## atpA (ATP synthase subunit alpha), Streptomyces coelicolor

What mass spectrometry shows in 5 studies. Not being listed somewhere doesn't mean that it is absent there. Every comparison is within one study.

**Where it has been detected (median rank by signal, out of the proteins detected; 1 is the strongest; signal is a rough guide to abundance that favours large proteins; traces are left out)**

cultured cells  no. 14 of 1900 (4 studies, 5 to 25)

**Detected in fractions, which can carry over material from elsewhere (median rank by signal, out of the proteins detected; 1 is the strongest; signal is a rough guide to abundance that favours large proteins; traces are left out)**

cultured cells, 70S ribosome fraction  no. 62 of 390 (1 study)

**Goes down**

tetracycline (0.25 µg/ml, 2 h) vs untreated, in wild type, in 70S ribosome fractions from wild-type Streptomyces coelicolor A3(2) cells: 1.6x (n=4)